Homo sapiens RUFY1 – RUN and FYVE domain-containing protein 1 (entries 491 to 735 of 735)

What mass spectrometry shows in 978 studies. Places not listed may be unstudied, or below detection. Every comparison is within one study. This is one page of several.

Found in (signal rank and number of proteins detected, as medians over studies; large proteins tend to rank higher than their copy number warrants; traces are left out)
differentiated neural progenitor cells  no. 2700 of 5900 (1 study)
cardiac organoids  no. 2100 of 3700 (1 study)
SaOS-2 cells  no. 3000 of 7000 (1 study)
HCC1937 cells  no. 2300 of 4100 (1 study)
craniopharyngioma  no. 2600 of 5300 (1 study)
AC16 cells  no. 2900 of 6500 (2 studies, 2300 to 3400)
brain  no. 2500 of 5100 (3 studies, 670 to 2600)
3D bone model  no. 2100 of 3300 (1 study)
fibroblastic foci  no. 1900 of 2700 (1 study)
SNU-387 cells  no. 2800 of 6300 (2 studies, 2600 to 3100)
bronchial epithelial cells  no. 2400 of 4600 (2 studies, 2200 to 2700)
Huh1 cells  no. 2700 of 5900 (2 studies, 2200 to 3300)
bronchial epithelial cells (Homo sapiens with Severe acute respiratory syndrome coronavirus 2)  no. 2600 of 5400 (1 study)
EGI-1 cells  no. 2800 of 5800 (1 study)
HepG2 cells  no. 2900 of 6400 (18 studies, middle half 2200 to 3200)
bronchial epithelial cells (Homo sapiens with Severe acute respiratory syndrome-related coronavirus)  no. 2700 of 5400 (1 study)
femoral artery  no. 2200 of 3600 (1 study)
prostate cancer cells  no. 3600 of 9600 (1 study)
U2OS cells  no. 3000 of 6700 (11 studies, middle half 2700 to 3500)
cultured cancer cells  no. 3400 of 8300 (1 study)
glioblastoma primary cells  no. 2100 of 3200 (1 study)
MDA-MB-231-LM2 cells  no. 2800 of 5600 (1 study)
myocardium  no. 2900 of 6000 (1 study)
HMEC-1 cells  no. 2100 of 3300 (1 study)
Ramos cells  no. 3100 of 6700 (2 studies, 3000 to 3100)
Calu-3 cells (Homo sapiens with Severe acute respiratory syndrome coronavirus 2)  no. 3200 of 7400 (3 studies, 1800 to 3700)
RERF-LC-KJ cells  no. 2100 of 3300 (1 study)
pelvis bone marrow  no. 2800 of 5500 (1 study)
tumor-associated macrophages  no. 2600 of 4700 (2 studies, 1400 to 3700)
iPSC-derived endothelial cells  no. 3100 of 6700 (1 study)
A549-ACE2 cells (Homo sapiens with Severe acute respiratory syndrome-related coronavirus)  no. 2800 of 5700 (1 study)
T2 cells  no. 2600 of 4700 (1 study)
NIH:OVCAR-3 cells  no. 2600 of 4900 (1 study)
DU145 cells  no. 3000 of 6200 (2 studies, 2500 to 3500)
BxPC-3 cells  no. 2200 of 3400 (2 studies)
2102Ep cells  no. 2100 of 3200 (1 study)
Caco-2 cells  no. 2900 of 6000 (4 studies, 1000 to 3700)
liver  no. 2600 of 4900 (11 studies, middle half 2400 to 3100)
keratinocytes  no. 2500 of 4200 (5 studies, 1600 to 2900)
iPSC-derived midbrain dopaminergic neurons  no. 3100 of 6800 (2 studies, 3100 to 3200)
WaGa cells (Homo sapiens with Merkel cell polyomavirus)  no. 2500 of 4200 (1 study)
meibomian gland carcinoma cells  no. 2300 of 3800 (1 study)
NCI-H1650 cells  no. 2200 of 3300 (1 study)
left atrium  no. 2800 of 5300 (1 study)
AC16 cells (Homo sapiens with Severe acute respiratory syndrome coronavirus 2)  no. 2500 of 4400 (1 study)
colorectal adenoma  no. 2800 of 5200 (2 studies, 2400 to 3100)
medulloblastoma tumor  no. 3500 of 8300 (1 study)
induced pluripotent stem cells  no. 3400 of 7800 (11 studies, middle half 2700 to 3800)
oral squamous cell carcinoma  no. 2600 of 4600 (1 study)
SUM159PT cells  no. 2900 of 5600 (5 studies, 1400 to 3100)
iPSC-derived dopaminergic neurons  no. 3600 of 8800 (1 study)
OMM2.5 cells  no. 2200 of 3400 (1 study)
A673 cells  no. 3000 of 5900 (2 studies, 2300 to 3700)
Huh7 cells (Homo sapiens with MERS coronavirus)  no. 3200 of 6900 (1 study)
umbilical vein endothelial cells  no. 3000 of 5900 (3 studies, 2700 to 3000)
SW620 cells  no. 3200 of 6800 (3 studies, 2300 to 4200)
white matter  no. 3300 of 6900 (1 study)
RD cells  no. 3500 of 7700 (2 studies, 3400 to 3600)
iPSC-derived neurons  no. 3400 of 7500 (4 studies, 2400 to 4300)
iPSC-derived cardiomyocytes  no. 3200 of 6500 (3 studies, 2800 to 4100)
SK-MEL-239 cells  no. 2700 of 4700 (1 study)
pluripotent stem cell-derived neurons  no. 2500 of 4100 (1 study)
ileum  no. 2400 of 3500 (1 study)
nasal epithelium ALI culture  no. 2600 of 4300 (1 study)
telencephalic organoids  no. 3100 of 5900 (1 study)
IGROV1 cells  no. 2900 of 5200 (1 study)
KMS-34 cells  no. 2700 of 4700 (1 study)
RCC4 cells  no. 3200 of 6300 (1 study)
HFF-1 cells (Homo sapiens with Human betaherpesvirus 5)  no. 2800 of 5100 (1 study)
limbal epithelial stem cells  no. 2600 of 4100 (1 study)
trophoblast stem cells  no. 2900 of 5200 (2 studies, 2500 to 3300)
COR-L24 cells  no. 3700 of 8500 (1 study)
bone marrow mesenchymal progenitor cells  no. 2400 of 3500 (1 study)
aortic valve  no. 2500 of 3800 (1 study)
left ventricle  no. 3200 of 6200 (3 studies, 2900 to 4000)
vertebra bone marrow  no. 3000 of 5400 (1 study)
QBI-293 cells  no. 3400 of 7000 (1 study)
C-28/I2 cells  no. 2500 of 3800 (1 study)
SK-N-BE(2) cells  no. 3300 of 6600 (2 studies, 2800 to 3800)
N/TERT keratinocytes  no. 2800 of 4700 (1 study)
Huh7 cells (Homo sapiens with SARS coronavirus)  no. 3300 of 6500 (1 study)
pluripotent stem cells  no. 3100 of 5600 (1 study)
OV81.2 cells  no. 3500 of 7200 (1 study)
nasal epithelium ALI culture (Homo sapiens with Severe acute respiratory syndrome coronavirus 2)  no. 2700 of 4300 (1 study)
cardiac fibroblasts  no. 2600 of 3900 (1 study)
pancreatic stellate cells  no. 2700 of 4200 (1 study)
organotypic epidermis  no. 3400 of 6700 (1 study)
Huh7 xenograft tumor (Homo sapiens with Mus musculus)  no. 2700 of 4400 (1 study)
honeycomb cyst airway  no. 2400 of 3500 (1 study)
primary hepatocytes  no. 3000 of 5400 (2 studies, 3000 to 3100)
double-positive cells  no. 3100 of 5800 (1 study)
Flp-In T-REx 293 cells  no. 3800 of 8300 (1 study)
LGG275 astrocytoma cells  no. 3000 of 5300 (1 study)
hepatocytes  no. 2700 of 4300 (2 studies, 2300 to 3200)
myotubes  no. 2900 of 4800 (1 study)
T-REx-293 cells  no. 3500 of 7100 (2 studies, 3400 to 3700)
Calu-3 cells  no. 3700 of 7400 (2 studies, 3200 to 4100)
patient-derived glioblastoma cells  no. 2700 of 4100 (1 study)
HK-2 cells (Homo sapiens with Severe acute respiratory syndrome coronavirus 2)  no. 2800 of 4300 (1 study)
OE33 cells  no. 2900 of 4600 (2 studies, 2400 to 3400)
NT2-D1 cells  no. 3000 of 4800 (1 study)
dentate gyrus  no. 3100 of 4900 (1 study)
IMR-90 cells  no. 3800 of 7500 (1 study)
EA.hy926 cells  no. 3900 of 7900 (2 studies)
high-grade glioma  no. 3000 of 4600 (1 study)
iPSC-derived cardiac cells  no. 3600 of 6800 (1 study)
A1847 cells  no. 2900 of 4400 (1 study)
jejunal mucosa  no. 3600 of 6400 (1 study)
jejunal enterocytes  no. 3500 of 6200 (1 study)
PEO1 cells  no. 3600 of 6300 (1 study)
VL-17A cells  no. 3500 of 6100 (1 study)
neurons  no. 3400 of 5800 (1 study)
interventricular septum  no. 3400 of 5400 (1 study)
OV231 cells  no. 3900 of 7200 (1 study)
CA1 region of hippocampus  no. 3300 of 5300 (1 study)
jejunal enteroids  no. 3800 of 6700 (1 study)
143B cells  no. 3100 of 4500 (1 study)
KYSE-270 cells  no. 4200 of 8300 (1 study)
MelJuSo cells  no. 3900 of 6700 (1 study)
cerebral cortex  no. 3600 of 5600 (1 study)
SU.86.86 cells  no. 4400 of 7900 (1 study)
blastocyst  no. 4000 of 5800 (1 study)
choroid plexus organoids  no. 4300 of 6300 (1 study)

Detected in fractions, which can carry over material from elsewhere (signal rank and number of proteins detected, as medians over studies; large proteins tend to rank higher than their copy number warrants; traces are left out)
MOLM-13 cells, mitochondria  no. 360 of 2100 (1 study)
fibroblasts, cytosol  no. 730 of 6100 (1 study)
fibroblasts, cytosol (Homo sapiens with Murine respirovirus)  no. 800 of 5900 (1 study)
HEK293T cells, microsomes  no. 1100 of 6400 (1 study)
fibroblasts, organelles (Homo sapiens with Murine respirovirus)  no. 1200 of 6700 (1 study)
fibroblasts, organelles  no. 1300 of 6700 (1 study)
PC-3 cells, membranes  no. 1100 of 4600 (1 study)
engineered vascular tissue, ECM-enriched extract (guanidine)  no. 1500 of 7800 (1 study)
LNCaP cells, extracellular vesicles  no. 1100 of 3800 (1 study)
A549 cells, early endosomes (Homo sapiens with Influenza A virus)  no. 1600 of 7400 (1 study)
Huh7 cells, cytoplasm  no. 1400 of 5700 (1 study)
engineered vascular tissue, soluble extract  no. 1800 of 8100 (1 study)
Jurkat cells, extracellular vesicles  no. 1400 of 4600 (1 study)

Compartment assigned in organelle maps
cytosol (UniProt gives early endosome membrane)  NCI-H1568 cells, THP-1 cells
endoplasmic reticulum (UniProt gives early endosome membrane)  A549 cells

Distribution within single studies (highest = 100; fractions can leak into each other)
MDA-MB-231 cells 100, HCC1937 cells 79, SUM185PE cells 68, MDA-MB-468 cells 66, down to HCC2157 cells 51
Kupffer cells 100, hepatic stellate cells 24, liver sinusoidal endothelial cells 21, hepatocytes 1
foreskin fibroblasts 100, embryoid bodies 71, induced pluripotent stem cells 53
MM1 cells 100, ME-1 cells 92, PL-21 cells 91, Mono-Mac-6 cells 85, down to NB4 cells 20
SK-MEL-3 cells 100, SH-4 cells 79, A375 cells 61, RPMI-7951 cells 47, down to G-361 cells 37
NALL-1 cells 100, KARPAS-45 cells 84, RPMI-8402 cells 78, COG-LL-402h cells 59, down to TANOUE cells 18
TT cells 100, COR-L24 cells 41, KYSE-270 cells 26, SU.86.86 cells 22
HEK293T cells 100, RPE1 cells 84, HCT116 cells 83, U2OS cells 44
SNU-182 cells 100, SNU-387 cells 93, HuH-6 cells 92, HLE cells 76, down to Huh7 cells 44
PANC-1 cells 100, SW1990 cells 64, MIA PaCa-2 cells 63, HPAC cells 60, down to Panc 10.05 cells 45
SNU-182 cells 100, PH5CH-LTm cells 96, Huh-6 cells 92, SNU-387 cells 91, down to Huh7 cells 44
CaOV3 cells 100, OVSAHO cells 62, KURAMOCHI cells 44, SK-OV-3 cells 38, down to JHOC-5 cells 17
fractions of neural stem cells: cytosol 100, whole 80, nucleus 19
MOLM-16 cells 100, NOMO-1 cells 88, K562 cells 49
fractions of HEK293T cells: whole 100, microsomes 80, REEP5-positive ER membrane vesicles 56
fractions of HEK293T cells: whole 100, microsomes 97, SEC61b-positive ER membrane vesicles 57

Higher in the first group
ascending colon biopsies from pediatric patients; ulcerative colitis affected area vs control: 1.7x (n=30)
human Calu-3 cells; SARS-CoV-2 infection (24 h) vs mock: 1.5x (n=3)
engineered cardiac microtissues from human embryonic stem cell-derived cardiomyocytes and fibroblasts; hESC-macrophage engraftment vs no macrophages, day 3: 1.9x (n=7)
human neocortex-derived neuroepithelial stem cell cultures; 30 days of differentiation vs undifferentiated stem cells: 1.5x (n=3)
human neocortex-derived neuroepithelial stem cell cultures; 60 days of differentiation vs undifferentiated stem cells: 2.3x (n=3)
human neocortex-derived neuroepithelial stem cell cultures; 90 days of differentiation vs undifferentiated stem cells: 2.3x (n=3)
embryoid bodies differentiated from human hi12 iPSCs vs human hi12 induced pluripotent stem cells; embryoid bodies vs iPSCs: 1.3x (n=3)
human HEK293T cells; chronic heat stress 39 °C for 4 days vs 37 °C, Hsp90α knockout: 1.7x (n=3)
human HMC3 microglial cells; Torin2 (24 h) vs DMSO: 1.5x (n=3)
human HT-29 colorectal adenocarcinoma cells; 25 µM mitragynine (24 h) vs DMSO vehicle: 1.7x (n=5)
human HT-29 colorectal adenocarcinoma cells; 50 µM mitragynine (24 h) vs DMSO vehicle: 1.6x (n=5)
induced hepatocytes differentiated from human iPSCs in culture vs human induced pluripotent stem cells; induced hepatocytes vs iPSCs, both control: 2x (n=5)
human Ff-I01 iPSCs differentiated into hepatocyte-like cells in 2D culture; day 17 of differentiation vs day 0 iPSCs: 1.8x (n=2)
human Ff-I01 iPSCs differentiated into hepatocyte-like cells in 2D culture; day 21 of differentiation vs day 0 iPSCs: 2.1x (n=3)
liver tissue from patients with hepatocellular carcinoma; hepatocellular carcinoma tumor vs adjacent non-tumor tissue: 2.8x (n=124)
immune cell-depleted cell pellets (tumor, hepatocyte and stromal cells) from liver tissue of patients with hepatocellular carcinoma; hepatocellular carcinoma tumor vs adjacent non-tumorous liver: 1.7x (n=29)
human MCF7 breast cancer cells; STARD7 shRNA knockdown vs control shRNA: 1.9x (n=3)
laser-microdissected cells from formalin-fixed prostate tissue of a patient with signet ring cell carcinoma; signet ring carcinoma cells vs non-cancerous epithelial cells: 1.7x (n=3)
human WERI-RB1 retinoblastoma cells; etoposide-resistant WERI-ETOR vs parental WERI-RB1: 2.1x (n=5)

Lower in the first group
human 22Rv1 prostate cancer cells; PeS-9 (4 µM, 48 h) vs DMSO vehicle: 1.8x (n=3)
human A549 lung adenocarcinoma cells pre-treated with interferon alpha; RTCB knockout vs non-targeting control, both pre-treated with interferon alpha: quantified only in NTC control (n=4)
primary B cells isolated from human peripheral blood and cultured; EBV infection (2 days) vs uninfected: 1.4x (n=3)
primary B cells isolated from human peripheral blood and cultured; EBV infection (4 days) vs uninfected: 2x (n=3)
primary B cells isolated from human peripheral blood and cultured; EBV infection (7 days) vs uninfected: 2.2x (n=3)
primary B cells isolated from human peripheral blood and cultured; EBV infection (14 days) vs uninfected: 2.3x (n=3)
primary B cells isolated from human peripheral blood and cultured; EBV infection (28 days) vs uninfected: 2.4x (n=3)
human BxPC-3 pancreatic ductal adenocarcinoma cells; RS-35d (20 µM, 24 h) vs DMSO vehicle: 2.6x (n=3)
primary chronic lymphocytic leukemia B cells from peripheral blood of patients, cultured ex vivo; 96 h after BCR stimulation vs before stimulation: 1.6x (n=6)
human HEK293T cells; cysteine-free medium vs complete medium (24 h): 1.5x (n=4)
human induced pluripotent stem cells 201B7 vs human dermal fibroblasts HDF1388 in culture; iPSC 201B7 vs parental dermal fibroblasts: 2.9x (n=3)
human iPSC-derived cardiomyocytes; day 60 vs day 5 of maturation, cTnC D65A mutant: 3.6x (n=3)
human KOLF2.1J iPSCs differentiated into neurons in culture; day 3 of neuronal differentiation vs undifferentiated iPSCs: 1.5x (n=5)
human K562 chronic myeloid leukemia cells and their imatinib-resistant derivative ImR; imatinib-resistant ImR vs parental K562, both drug-free: 1.4x (n=4)
human KGN granulosa tumor cells; PUM2 siRNA vs non-targeting siRNA: 1.5x (n=3)
human LUHMES cells differentiated towards neurons in culture; day 15 of differentiation vs day 0, wild type: 1.7x (n=3)
early-stage non-small cell lung cancer tumours; large cell neuroendocrine carcinoma vs adenocarcinoma: 1.5x (n=10)
mitochondria isolated from human MCF-7 cells; ruxolitinib vs untreated, both in hypoxia (1% O2): 4.2x
formalin-fixed paraffin-embedded pancreas tissue from people; pancreatoblastoma vs normal: 1.5x (n=9)
patient-derived SU-DIPGXIII diffuse midline glioma cells; FB23-2 (8 µM, 24 h) vs DMSO: quantified only in DMSO control (n=3)
human THP-1 cells; Semliki Forest virus infection vs mock: 1.6x (n=4)

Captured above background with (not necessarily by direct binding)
streptavidin pull-downs from human A2780 ovarian cancer cells expressing mycBirA*; mycBirA*-Rab11a vs mycBirA* alone: quantified only in Rab11a (n=4)
streptavidin pull-downs from human A2780 ovarian cancer cells expressing mycBirA*; mycBirA*-Rab25 vs mycBirA* alone: quantified only in Rab25 (n=4)
anti-FLAG pull-downs from human BT-12 atypical teratoid rhabdoid tumor cells; 3xFLAG-AMBRA1 pull-down vs 3xFLAG alone: quantified only in BT12 AMBRA1 (n=5)
streptavidin pull-downs from human cells expressing miniTurbo-OPTN-GFP; biotin labeling vs no biotin, both after bafilomycin A1 pretreatment: 5.5x (n=4)
streptavidin pull-downs of biotinylated proteins from fixed human cultured cells; 45S rRNA FISH+ labeling vs control: quantified only in 45S rRNA FISH+ (n=3)
lysosome immunoprecipitates (LysoIP, HA-tagged) from patient-derived glioblastoma stem-like cells vs FLAG-tag control immunoprecipitates from patient-derived glioblastoma stem-like cells; HA lysosome IP vs FLAG control IP, both mepazine-treated: quantified only in HA mepazine (n=4)
immunoprecipitates from DSP-crosslinked human HCT116 cells; anti-Protrudin immunoprecipitation vs no-antibody control: 3.5x (n=3)
streptavidin pull-downs from human HCT116 cells expressing TurboID-MCL1 vs streptavidin pull-downs from human HCT116 cells expressing TurboID-GFP; TurboID-MCL1 pull-down vs TurboID-GFP alone: quantified only in MCL1 bait (n=3)
streptavidin pull-downs of biotinylated proteins from human HEK293 DPP9 knockout Flp-In T-REx cells; HA-miniTurboID-DPP9 pull-down vs DPP9 knockout cells without bait: quantified only in mTB-DPP9 bait (n=3)
streptavidin pull-downs of biotinylated proteins from human HEK293 DPP9 knockout Flp-In T-REx cells; HA-miniTurboID-DPP9 S730A pull-down vs cells without bait, both with thapsigargin: quantified only in mTB-DPP9 S730A bait (n=2)
streptavidin pull-downs of biotinylated proteins from human Flp-In T-REx 293 cells expressing TurboID fusions; TurboID-TMEM192 vs cytosolic TurboID-NES, both after starvation and replenishment: 3.1x (n=3)
antibody-guided proximity-labeling pull-downs from human HEK293T cells; anti-SSBP1 antibody vs control IgG: quantified only in SSBP1 antibody (n=3)
anti-HA pull-downs from human HEK293T cells; HA-GABARAP-L2 WT pull-down vs HA-only control: quantified only in GABARAP-L2 WT (n=3)
anti-HA pull-downs from human HEK293T cells; HA-GABARAP-L2 S87/88A pull-down vs HA-only control: quantified only in S87/88A (n=3)
anti-HA pull-downs from human HEK293T cells; HA-GABARAP-L2 S87/88D pull-down vs HA-only control: quantified only in S87/88D (n=3)
streptavidin pull-downs from human HEK293T cells transiently expressing BirA* fusion proteins; BirA*-LSD1 pull-down vs BirA*-NLS: 5.5x (n=3)
streptavidin pull-downs from human HEK293T cells transiently expressing BirA* fusion proteins; HDAC1-BirA* pull-down vs BirA*-NLS: 3.8x (n=3)
streptavidin pull-downs from human HEK293T cells transiently expressing BirA* fusion proteins; BirA*-CoREST1 pull-down vs BirA*-NLS: 3x (n=3)
streptavidin pull-downs from human HEK293T cells transiently expressing BirA* fusion proteins; BirA*-PHF21A pull-down vs BirA*-NLS: 3.1x (n=3)
immunoprecipitates from human HEK293T cells; anti-GFP vs anti-IgG pull-down, cells expressing GFP-SPP: quantified only in anti-GFP, GFP-SPP (n=3)
immunoprecipitates from human HEK293T cells; anti-GFP vs anti-IgG pull-down, cells expressing mRFP-Q74 and GFP-SPP: 21x (n=3)
immunoprecipitates from human HEK293T cells; GFP-SPP anti-GFP pull-down vs GFP alone anti-GFP pull-down: 27x (n=3)
BioID2 streptavidin pull-downs from human HEK293T cells; BioID2-LRRK2 pull-down vs BioID2 tag alone: 5.8x (n=9)
streptavidin pull-downs of biotinylated proteins from human Jurkat T cells; Kv1.3-TurboID fusion pull-down vs non-TurboID control pull-down: quantified only in Kv1.3-TurboID (n=3)
streptavidin pull-downs from human NB4 promyelocytic leukemia cells differentiated with ATRA for 7 days; BirA-KINDLIN3 vs wild type, both with biotin: quantified only in BirA-KINDLIN3 + biotin (n=3)
streptavidin pull-downs from human SH-SY5Y cells stably expressing myc-APEX2-CCNF; APEX2-CCNF biotinylation with biotin-phenol vs without biotin-phenol: quantified only in with biotin-phenol (n=3)

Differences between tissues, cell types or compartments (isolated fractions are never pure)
Homo sapiens A549 cells; late vs early endosomes, infected without amphotericin B: 1.6x lower (n=3)
archival FFPE triple-negative breast cancer tissue, laser-microdissected cellular neighborhoods; immune-enriched vs tumor-enriched cellular neighborhood: 1.8x higher (n=4)
Homo sapiens; CD8+ T cells vs B cells: 1.7x lower (n=4)
Homo sapiens; embryonic stem cells vs foreskin fibroblasts: 1.8x lower (n=3)
Homo sapiens; fibroblasts vs iPSCs: 1.9x higher (n=3)
Homo sapiens; foreskin fibroblasts vs H9 embryonic stem cells: 1.5x higher (n=3)
Homo sapiens foreskin fibroblasts; nuclear vs cytoplasmic fraction, mock-infected: 6.8x lower (n=3)
Homo sapiens HEK293F cells; nuclear fraction vs cytoplasmic fraction: 1.8x lower (n=4)
Homo sapiens; hepatic stellate cells vs hepatocytes: 40x higher (n=3)
Homo sapiens; HT-29 cells vs iPSCs: 1.6x higher (n=3)
Homo sapiens; HUVECs vs iPSCs: 2.4x higher (n=3)
Homo sapiens; KURAMOCHI vs CAOV3 cells: 2.1x lower (n=6)
Homo sapiens; liver sinusoidal endothelial cells vs hepatocytes: 34x higher (n=3)
human neural stem cells; nucleus vs whole cell input: 4.2x lower (n=4)
human neural stem cells; nucleus vs cytosol: 5.2x lower (n=4)
Homo sapiens; hSYN1::dTomato+ neurons vs SOX2::EGFP+ progenitors at day 40: 1.5x lower (n=3)
Homo sapiens; hSYN1::dTomato+ neurons vs SOX2::EGFP+ progenitors at day 60: 1.4x lower (n=3)
Homo sapiens; hSYN1::dTomato+ neurons vs SOX2::EGFP+ progenitors at day 90: 1.5x lower (n=3)
Homo sapiens; hSYN1::dTomato+ neurons vs SOX2::EGFP+ progenitors at day 120: 1.4x lower (n=3)
Homo sapiens; RKO cells vs iPSCs: 1.5x higher (n=3)

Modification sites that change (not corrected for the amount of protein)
S28 phosphorylation (Q96T51): washed blood platelets from healthy adult volunteers; CRP-XL (10 µg/ml, 5 min) vs resting: 2.1x higher (n=5)
S618 phosphorylation (Q96T51): human PANC-1 pancreatic carcinoma cells; vvDD-IL2 vaccinia virus infection vs mock: 1.4x higher (n=4)
S618 phosphorylation (Q96T51): human RPE1 epithelial cells; DYRK1B-SFB overexpression (doxycycline, 36 h) vs DYRK1B control line: 1.8x lower (n=2)
S618 phosphorylation (Q96T51): human RPE-1 retinal pigment epithelial cells; DYRK1A(WT)-SFB overexpression vs parental: 1.5x lower (n=4)
T74 phosphorylation (Q96T51): human cardiac myocytes (HCM) in culture; 10% serum (10 min) vs untreated: 2.5x lower (n=4)